== Zea mays Stomatin-like protein (STM1) ==

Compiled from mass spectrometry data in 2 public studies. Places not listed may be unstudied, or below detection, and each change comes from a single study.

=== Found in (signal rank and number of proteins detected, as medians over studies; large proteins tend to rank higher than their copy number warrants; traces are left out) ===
root | rank 1000 of 5200 (1 study)
leaf | rank 730 of 1500 (1 study)

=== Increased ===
leaves of popcorn maize seedlings of the osmotic-sensitive inbred line 1877-3 | PEG osmotic stress vs control in sensitive line | 1.7× (n=3)